# Arabidopsis thaliana At1g71170 Probable 3-hydroxyisobutyrate dehydrogenase-like 2, mitochondrial

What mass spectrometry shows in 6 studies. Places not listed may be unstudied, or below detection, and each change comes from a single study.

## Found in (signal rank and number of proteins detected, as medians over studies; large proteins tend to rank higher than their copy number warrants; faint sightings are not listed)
- embryo — no. 840 of 1900 (1 study)
- seed — no. 4000 of 7800 (1 study)
- seedling — no. 3500 of 6100 (3 studies, 3300 to 4400)

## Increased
- carbon starvation vs control with carbon — Arabidopsis thaliana Col-0 plants — 1.6-fold (n=4)
- carbon starvation vs control with carbon, in atg5 knockout — Arabidopsis thaliana plants — 1.7-fold (n=4)
- carbon starvation vs control with carbon, in atg7 knockout — Arabidopsis thaliana plants — 1.7-fold (n=4)
- nitrogen starvation vs control with nitrogen, in atg7 knockout — Arabidopsis thaliana plants — 2.9-fold (n=4)
- carbon starvation vs control with carbon, in atg8 nine-gene mutant — Arabidopsis thaliana plants — 1.8-fold (n=4)